**Ribosomal protein RPL38 (TGGT1_231080), Toxoplasma gondii**

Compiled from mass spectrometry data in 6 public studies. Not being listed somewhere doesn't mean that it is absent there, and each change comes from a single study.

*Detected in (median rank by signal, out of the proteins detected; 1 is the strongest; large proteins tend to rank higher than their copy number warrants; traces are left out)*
• tachyzoites	#880 of 4400 (3 studies, 490 to 1800)
• cultured cells	#780 of 2600 (1 study)

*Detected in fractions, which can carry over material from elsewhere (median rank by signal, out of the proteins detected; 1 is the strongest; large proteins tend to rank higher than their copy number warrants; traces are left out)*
• tachyzoites, cytoskeleton	#260 of 980 (1 study)

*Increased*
• Toxoplasma gondii infection vs uninfected, in cultured human cells: quantified only in infected (n=6)